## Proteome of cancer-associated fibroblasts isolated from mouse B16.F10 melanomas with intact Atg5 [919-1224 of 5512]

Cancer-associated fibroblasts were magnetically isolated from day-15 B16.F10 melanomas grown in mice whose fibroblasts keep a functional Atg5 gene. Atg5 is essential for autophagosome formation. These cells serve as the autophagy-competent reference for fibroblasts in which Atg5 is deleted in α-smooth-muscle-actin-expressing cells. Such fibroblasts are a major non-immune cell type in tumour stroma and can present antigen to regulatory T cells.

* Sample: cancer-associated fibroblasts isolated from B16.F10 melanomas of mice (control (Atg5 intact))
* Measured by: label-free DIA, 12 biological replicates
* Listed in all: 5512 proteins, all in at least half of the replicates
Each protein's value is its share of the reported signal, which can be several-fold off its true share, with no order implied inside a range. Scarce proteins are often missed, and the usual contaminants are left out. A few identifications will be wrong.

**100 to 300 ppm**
Symbol	Accession	Description
Abcb7	Q61102	Iron-sulfur clusters transporter ABCB7, mitochondrial
Abcd3	P55096	ATP-binding cassette sub-family D member 3
Abce1	P61222	ATP-binding cassette sub-family E member 1
Abcf1	Q6P542	ATP-binding cassette sub-family F member 1
Abi1	Q8CBW3	Abl interactor 1
Abraxas2	Q3TCJ1	BRISC complex subunit Abraxas 2
Acaa2	Q8BWT1	3-ketoacyl-CoA thiolase, mitochondrial
Acad8	Q9D7B6	Isobutyryl-CoA dehydrogenase, mitochondrial
Acads	Q07417	Short-chain specific acyl-CoA dehydrogenase, mitochondrial
Aco1	P28271	Cytoplasmic aconitate hydratase
Acot2	Q9QYR9	Acyl-coenzyme A thioesterase 2, mitochondrial
Acot7	Q91V12	Cytosolic acyl coenzyme A thioester hydrolase
Acsf2	Q8VCW8	Medium-chain acyl-CoA ligase ACSF2, mitochondrial
Acsl3	Q9CZW4	Fatty acid CoA ligase Acsl3
Actn1	Q7TPR4	Alpha-actinin-1
Adk	P55264	Adenosine kinase
Adpgk	Q8VDL4	ADP-dependent glucokinase
Akr1b10	G5E895	Aldo-keto reductase family 1, member B10 (aldose reductase)
Akr1e2	Q9DCT1	1,5-anhydro-D-fructose reductase
Aldh4a1	Q8CHT0	Delta-1-pyrroline-5-carboxylate dehydrogenase, mitochondrial
Aldh6a1	Q9EQ20	Methylmalonate-semialdehyde/malonate-semialdehyde dehydrogenase [acylating], mitochondrial
Aldh7a1	Q9DBF1	Alpha-aminoadipic semialdehyde dehydrogenase
Aldoc	P05063	Fructose-bisphosphate aldolase C
Ank2	Q8C8R3	Ankyrin-2
Anxa7	Q07076	Annexin A7
Ap1m1	P35585	AP-1 complex subunit mu-1
Api5	O35841	Apoptosis inhibitor 5
Arhgef1	Q61210	Rho guanine nucleotide exchange factor 1
Arhgef2	Q60875	Rho guanine nucleotide exchange factor 2
Arl3	Q9WUL7	ADP-ribosylation factor-like protein 3
Arpc5	Q9CPW4	Actin-related protein 2/3 complex subunit 5
Asah1	Q9WV54	Acid ceramidase
Asl	Q91YI0	Argininosuccinate lyase
Atp6v1d	P57746	V-type proton ATPase subunit D
Blvra	Q9CY64	Biliverdin reductase A
Bms1	Q6PGF5	BMS1 homolog, ribosome assembly protein (Yeast)
Bub3	Q9WVA3	Mitotic checkpoint protein BUB3
C3	P01027	Complement C3
C4b	P01029	Complement C4-B
Calm1/Calm3/Calm2	P0DP26	Calmodulin-1
Cars1	Q9ER72	Cysteine--tRNA ligase, cytoplasmic
Cbr3	Q8K354	Carbonyl reductase [NADPH] 3
Ccdc124	Q9D8X2	Coiled-coil domain-containing protein 124
Cdc42bpb	Q7TT50	Serine/threonine-protein kinase MRCK beta
Chd4	Q6PDQ2	Chromodomain-helicase-DNA-binding protein 4
Chmp4b/Chmp4c	Q9D8B3	Charged multivesicular body protein 4b
Chordc1	Q9D1P4	Cysteine and histidine-rich domain-containing protein 1
Clic1	Q9Z1Q5	Chloride intracellular channel protein 1
Clint1	Q99KN9	Clathrin interactor 1
Clptm1	Q8VBZ3	Putative lipid scramblase CLPTM1
Cmas	Q99KK2	N-acylneuraminate cytidylyltransferase
Cnn2	Q08093	Calponin-2
Copg2	Q9QXK3	Coatomer subunit gamma-2
Coro1b	Q9WUM3	Coronin-1B
Coro1c	Q9WUM4	Coronin-1C
Cox6b1	P56391	Cytochrome c oxidase subunit 6B1
Creld2	Q9CYA0	Protein disulfide isomerase Creld2
Crkl	P47941	Crk-like protein
Cryz	P47199	Quinone oxidoreductase
Csde1	Q91W50	Cold shock domain-containing protein E1
Cse1l	Q9ERK4	Exportin-2
Csnk2a2	O54833	Casein kinase II subunit alpha'
Ctsz	Q9WUU7	Cathepsin Z
Cwc15	Q9JHS9	Spliceosome-associated protein CWC15 homolog
Dcps	Q9DAR7	m7GpppX diphosphatase
Ddx23	D3Z0M9	RNA helicase
Ddx3y	Q62095	ATP-dependent RNA helicase DDX3Y
Ddx46	Q569Z5	Probable ATP-dependent RNA helicase DDX46
Decr1	Q9CQ62	2,4-dienoyl-CoA reductase [(3E)-enoyl-CoA-producing], mitochondrial
Dip2b	Q3UH60	Disco-interacting protein 2 homolog B
Dlst	Q9D2G2	Dihydrolipoyllysine-residue succinyltransferase component of 2-oxoglutarate dehydrogenase complex, mitochondrial
Dmxl2	Q8BPN8	DmX-like protein 2
Dnaja2	Q9QYJ0	DnaJ homolog subfamily A member 2
Dnm1/Dnm2	P39053	Dynamin-1
Dnm3/Dnm2	Q8BZ98	Dynamin-3
Dnpep	Q9Z2W0	Aspartyl aminopeptidase
Dpm1	O70152	Dolichol-phosphate mannosyltransferase subunit 1
Dtd1	Q9DD18	D-aminoacyl-tRNA deacylase 1
Dut	Q9CQ43	Deoxyuridine 5'-triphosphate nucleotidohydrolase
Dynlt1	P51807	Dynein light chain Tctex-type 1
Ebna1bp2	Q9D903	Probable rRNA-processing protein EBP2
Eci1	P42125	Enoyl-CoA delta isomerase 1, mitochondrial
Ecpas	Q6PDI5	Proteasome adapter and scaffold protein ECM29
Edf1	Q9JMG1	Endothelial differentiation-related factor 1
Eif2a	Q8BJW6	Eukaryotic translation initiation factor 2A
Eif2b3	B1AUN2	Eukaryotic translation initiation factor 2B, subunit 3
Eif2b4	Q61749	Translation initiation factor eIF2B subunit delta
Eif3h	Q91WK2	Eukaryotic translation initiation factor 3 subunit H
Eif5b	Q05D44	Eukaryotic translation initiation factor 5B
Emc1	Q8C7X2	ER membrane protein complex subunit 1
Emc4	Q9CZX9	ER membrane protein complex subunit 4
Enah	Q03173	Protein enabled homolog
Eno2	P17183	Gamma-enolase
ENSEMBL:ENSBTAP00000014147	ENSEMBL:ENSBTAP00000014147	
ENSEMBL:ENSBTAP00000016046	ENSEMBL:ENSBTAP00000016046	
Epn2	Q8CHU3	Epsin-2
Ergic3	Q9CQE7	Endoplasmic reticulum-Golgi intermediate compartment protein 3
Erh	P84089	Enhancer of rudimentary homolog
Ermp1	Q3UVK0	Endoplasmic reticulum metallopeptidase 1
Ethe1	Q9DCM0	Persulfide dioxygenase ETHE1, mitochondrial
Exoc3	Q6KAR6	Exocyst complex component 3
Fam114a1	Q9D281	Protein Noxp20
FAM120A	Q6A0A9	Constitutive coactivator of PPAR-gamma-like protein 1
Fam162a	Q9D6U8	Protein FAM162A
Fermt2	Q8CIB5	Fermitin family homolog 2
Flii	Q9JJ28	Protein flightless-1 homolog
Fn1	P11276	Fibronectin
Ftl1	P29391	Ferritin light chain 1
Ftsj3	Q9DBE9	pre-rRNA 2'-O-ribose RNA methyltransferase FTSJ3
Fxr1	Q61584	RNA-binding protein FXR1
Gbe1	Q9D6Y9	1,4-alpha-glucan-branching enzyme
Ghitm	Q91VC9	Growth hormone-inducible transmembrane protein
Glod4	Q9CPV4	Glyoxalase domain-containing protein 4
Gmps	Q3THK7	GMP synthase [glutamine-hydrolyzing]
Gps1	Q99LD4	COP9 signalosome complex subunit 1
Gpx1	P11352	Glutathione peroxidase 1
Grhpr	Q91Z53	Glyoxylate reductase/hydroxypyruvate reductase
Hadh	Q61425	Hydroxyacyl-coenzyme A dehydrogenase, mitochondrial
Hars1	Q61035	Histidine--tRNA ligase, cytoplasmic
Hdlbp	Q8VDJ3	Vigilin
Hip1r	Q9JKY5	Huntingtin-interacting protein 1-related protein
Hnrnpdl	Q9Z130	Heterogeneous nuclear ribonucleoprotein D-like
Hnrnpr	Q8VHM5	Heterogeneous nuclear ribonucleoprotein R
Hsd17b11	Q9EQ06	Estradiol 17-beta-dehydrogenase 11
Hspa14	Q99M31	Heat shock 70 kDa protein 14
Hspa1l	P16627	Heat shock 70 kDa protein 1-like
Impdh2	P24547	Inosine-5'-monophosphate dehydrogenase 2
Itih3	Q61704	Inter-alpha-trypsin inhibitor heavy chain H3
Kgd4	Q9CQX8	Alpha-ketoglutarate dehydrogenase component 4
Lamtor3	O88653	Ragulator complex protein LAMTOR3
Letm1	Q9Z2I0	Mitochondrial proton/calcium exchanger protein
Lgals3bp	Q07797	Galectin-3-binding protein
Lima1	Q9ERG0	LIM domain and actin-binding protein 1
Lman2	Q9DBH5	Vesicular integral-membrane protein VIP36
Lsm4	Q9QXA5	U6 snRNA-associated Sm-like protein LSm4
Lsm8	Q6ZWM4	U6 snRNA-associated Sm-like protein LSm8
Luc7l2	Q7TNC4	Putative RNA-binding protein Luc7-like 2
Macf1	Q9QXZ0	Microtubule-actin cross-linking factor 1, isoforms 1/2/3/4
Magt1	Q9CQY5	Dolichyl-diphosphooligosaccharide--protein glycosyltransferase subunit MAGT1
Map3k7	Q62073	Mitogen-activated protein kinase kinase kinase 7
Mapk3	Q63844	Mitogen-activated protein kinase 3
Mapre1	Q61166	Microtubule-associated protein RP/EB family member 1
Mat2a	Q3THS6	S-adenosylmethionine synthase isoform type-2
Mdn1	A2ANY6	Midasin
Mesd	Q9ERE7	LRP chaperone MESD
Metap2	O08663	Methionine aminopeptidase 2
Mki67	E9PVX6	Proliferation marker protein Ki-67
Mrpl39	Q9JKF7	Large ribosomal subunit protein mL39
Mrpl58	Q8R035	Large ribosomal subunit protein mL62
Mrps30	Q9D0G0	Large ribosomal subunit protein mL65
Msmo1	Q9CRA4	Methylsterol monooxygenase 1
Mta2	Q9R190	Metastasis-associated protein MTA2
Mtrex	Q9CZU3	Exosome RNA helicase MTR4
Mtx1	P47802	Metaxin-1
Myadm	O35682	Myeloid-associated differentiation marker
Myl6	Q60605	Myosin light polypeptide 6
Myo6	Q64331	Unconventional myosin-VI
Naa50	Q6PGB6	N-alpha-acetyltransferase 50
Naglu	O88325	Alpha-N-acetylglucosaminidase
Nckap1	P28660	Nck-associated protein 1
Nelfb	Q8C4Y3	Negative elongation factor B
Nifk	Q91VE6	MKI67 FHA domain-interacting nucleolar phosphoprotein
Nit2	Q9JHW2	Omega-amidase NIT2
Nmt1	O70310	Glycylpeptide N-tetradecanoyltransferase 1
Nol7	Q9D7Z3	U3 small nucleolar RNA-associated protein NOL7
Nomo1	Q6GQT9	BOS complex subunit NOMO1
Nrdc	Q8BHG1	Nardilysin
Nudcd2	Q9CQ48	NudC domain-containing protein 2
Nup210	Q9QY81	Nuclear pore membrane glycoprotein 210
Nup98	Q6PFD9	Nuclear pore complex protein Nup98-Nup96
Pabpn1l/Pabpn1	Q5XFR0	Embryonic polyadenylate-binding protein 2
Pafah1b2	Q61206	Platelet-activating factor acetylhydrolase IB subunit alpha2
Pals2	Q9JLB0	Protein PALS2
Pcnp	Q6P8I4	PEST proteolytic signal-containing nuclear protein
Pdcd4	Q61823	Programmed cell death protein 4
Pdcd6ip	Q9WU78	Programmed cell death 6-interacting protein
Pdlim5	Q8CI51	PDZ and LIM domain protein 5
Pds5b	Q4VA53	Sister chromatid cohesion protein PDS5 homolog B
Pfkm	P47857	ATP-dependent 6-phosphofructokinase, muscle type
Pgrmc2	Q80UU9	Membrane-associated progesterone receptor component 2
Pip4p2	Q9CZX7	Type 2 phosphatidylinositol 4,5-bisphosphate 4-phosphatase
Pitpnb	P53811	Phosphatidylinositol transfer protein beta isoform
Plaa	P27612	Phospholipase A-2-activating protein
Plec	Q9QXS1	Plectin
Pnp	P23492	Purine nucleoside phosphorylase
Ppm1b	P36993	Protein phosphatase 1B
Ppm1g	Q61074	Protein phosphatase 1G
Ppp1ca/Ppp1cb/Ppp1cc	P62137	Serine/threonine-protein phosphatase PP1-alpha catalytic subunit
Ppp1r12a	Q9DBR7	Protein phosphatase 1 regulatory subunit 12A
Ppp2ca	P63330	Serine/threonine-protein phosphatase 2A catalytic subunit alpha isoform
Ppp2r1a	Q76MZ3	Serine/threonine-protein phosphatase 2A 65 kDa regulatory subunit A alpha isoform
Ppp4c	P97470	Serine/threonine-protein phosphatase 4 catalytic subunit
Ppp5c	Q60676	Serine/threonine-protein phosphatase 5
Prdx4	O08807	Peroxiredoxin-4
Prkar1a	Q9DBC7	cAMP-dependent protein kinase type I-alpha regulatory subunit
Prpf40a	Q9R1C7	Pre-mRNA-processing factor 40 homolog A
Prpf8	Q99PV0	Pre-mRNA-processing-splicing factor 8
Psmb2	Q9R1P3	Proteasome subunit beta type-2
Psme4	Q5SSW2	Proteasome activator complex subunit 4
Ptms	Q9D0J8	Parathymosin
Pura	P42669	Transcriptional activator protein Pur-alpha
Pycr2	Q922Q4	Pyrroline-5-carboxylate reductase 2
Pygb	Q8CI94	Glycogen phosphorylase, brain form
Pym1	Q8CHP5	Partner of Y14 and mago
Q91V76	Q91V76	Ester hydrolase C11orf54 homolog
Qtrt2	B8ZXI1	Queuine tRNA-ribosyltransferase accessory subunit 2
Rab10	P61027	Ras-related protein Rab-10
Rab1b	Q9D1G1	Ras-related protein Rab-1B
Rab27a	Q9ERI2	Ras-related protein Rab-27A
Rab2a	P53994	Ras-related protein Rab-2A
Rab34	Q64008	Ras-related protein Rab-34
Rad23b	P54728	UV excision repair protein RAD23 homolog B
Rae1	Q8C570	mRNA export factor
Ralb	Q9JIW9	Ras-related protein Ral-B
Ranbp2	Q9ERU9	E3 SUMO-protein ligase RanBP2
Rangap1	P46061	Ran GTPase-activating protein 1
Rassf2	Q8BMS9	Ras association domain-containing protein 2
Rbbp7	Q60973	Histone-binding protein RBBP7
Rbm25	B2RY56	RNA-binding protein 25
Rbm28	Q8CGC6	RNA-binding protein 28
Rdx	P26043	Radixin
REFSEQ:XP_001252647	REFSEQ:XP_001252647	
Riok1	Q922Q2	Serine/threonine-protein kinase RIO1
Riox2	Q8CD15	Ribosomal oxygenase 2
Rnf213	E9Q555	E3 ubiquitin-protein ligase RNF213
Rnmt	Q9D0L8	mRNA cap guanine-N(7) methyltransferase
Rnpep	Q8VCT3	Aminopeptidase B
Rpl22l1	Q9D7S7	Ribosomal protein eL22-like 1
Rtn3	Q9ES97	Reticulon-3
Samhd1	Q60710	Deoxynucleoside triphosphate triphosphohydrolase SAMHD1
Scly	Q9JLI6	Selenocysteine lyase
Sec13	Q9D1M0	Protein SEC13 homolog
Sec22b	O08547	Vesicle-trafficking protein SEC22b
Sec31a	Q3UPL0	Protein transport protein Sec31A
Sec62	Q8BU14	Translocation protein SEC62
Septin11	Q8C1B7	Septin-11
Septin8	Q8CHH9	Septin-8
Sf3b1	Q99NB9	Splicing factor 3B subunit 1
Sf3b2	Q3UJB0	Splicing factor 3B subunit 2
Slc12a7	Q9WVL3	Solute carrier family 12 member 7
Slc16a3	P57787	Monocarboxylate transporter 4
Slc25a10	Q9QZD8	Mitochondrial dicarboxylate carrier
Slc25a11	Q9CR62	Mitochondrial 2-oxoglutarate/malate carrier protein
Slc25a12	Q8BH59	Electrogenic aspartate/glutamate antiporter SLC25A12, mitochondrial
Slc27a4	Q91VE0	Long-chain fatty acid transport protein 4
Slc45a2	P58355	Membrane-associated transporter protein
Smndc1	Q8BGT7	Survival of motor neuron-related-splicing factor 30
Smyd5	Q3TYX3	Protein-lysine N-trimethyltransferase SMYD5
Snx12	O70493	Sorting nexin-12
Snx5	Q9D8U8	Sorting nexin-5
Snx6	Q6P8X1	Sorting nexin-6
Spag9	Q58A65	C-Jun-amino-terminal kinase-interacting protein 4
Spr	Q64105	Sepiapterin reductase
Sptan1	P16546	Spectrin alpha chain, non-erythrocytic 1
Sri	Q6P069	Sorcin
Srp19	Q9D7A6	Signal recognition particle 19 kDa protein
Srp68	Q8BMA6	Signal recognition particle subunit SRP68
Srp72	F8VQC1	Signal recognition particle subunit SRP72
Srpra	Q9DBG7	Signal recognition particle receptor subunit alpha
Srrm2	Q8BTI8	Serine/arginine repetitive matrix protein 2
Srsf10	Q9R0U0	Serine/arginine-rich splicing factor 10
Ssbp1	Q9CYR0	Single-stranded DNA-binding protein, mitochondrial
Ssr4	Q62186	Translocon-associated protein subunit delta
Stx5	Q8K1E0	Syntaxin-5
Stx7	O70439	Syntaxin-7
Sucla2	Q9Z2I9	Succinate--CoA ligase [ADP-forming] subunit beta, mitochondrial
Suclg2	Q9Z2I8	Succinate--CoA ligase [GDP-forming] subunit beta, mitochondrial
Tcirg1	Q9JHF5	V-type proton ATPase subunit a
Tdrkh	Q80VL1	Tudor and KH domain-containing protein
Thbs1	P35441	Thrombospondin-1
Thumpd1	Q99J36	THUMP domain-containing protein 1
Tjp2	Q9Z0U1	Tight junction protein 2
Tm9sf4	Q8BH24	Transmembrane 9 superfamily member 4
Tmem205	Q91XE8	Transmembrane protein 205
Tmem214	Q8BM55	Transmembrane protein 214
Tmem43	Q9DBS1	Transmembrane protein 43
Tmx1	Q8VBT0	Thioredoxin-related transmembrane protein 1
Tpd52l2	Q9CYZ2	Tumor protein D54
Tpm1	P58771	Tropomyosin alpha-1 chain
Tpp2	Q64514	Tripeptidyl-peptidase 2
Tra2a	Q6PFR5	Transformer-2 protein homolog alpha
Trim28	Q62318	Transcription intermediary factor 1-beta
Trip6	Q9Z1Y4	Thyroid receptor-interacting protein 6
Tsg101	Q61187	Tumor susceptibility gene 101 protein
Tubb1	A2AQ07	Tubulin beta-1 chain
Tubb4a	Q9D6F9	Tubulin beta-4A chain
Txndc12	Q9CQU0	Thioredoxin domain-containing protein 12
Txndc5	Q91W90	Thioredoxin domain-containing protein 5
U2af2	P26369	Splicing factor U2AF 65 kDa subunit
U2surp	Q6NV83	U2 snRNP-associated SURP motif-containing protein
Upp1	P52624	Uridine phosphorylase 1
Uqcrq	Q9CQ69	Cytochrome b-c1 complex subunit 8
Usp8	Q80U87	Ubiquitin carboxyl-terminal hydrolase 8
Utp18	Q5SSI6	U3 small nucleolar RNA-associated protein 18 homolog
Utrn	E9Q6R7	Utrophin
Vamp1/Vamp2/Vamp3	Q62442	Vesicle-associated membrane protein 1
Vps13c	Q8BX70	Intermembrane lipid transfer protein VPS13C
Vps29	Q9QZ88	Vacuolar protein sorting-associated protein 29
Wasf2	Q8BH43	Actin-binding protein WASF2
Xpo1	Q6P5F9	Exportin-1
Yif1b	Q9CX30	Protein YIF1B
Ykt6	Q9CQW1	Synaptobrevin homolog YKT6
Yme1l1	O88967	ATP-dependent zinc metalloprotease YME1L1
Zc3h11a	Q6NZF1	Zinc finger CCCH domain-containing protein 11A
Zranb2	Q9R020	Zinc finger Ran-binding domain-containing protein 2
Zyx	Q62523	Zyxin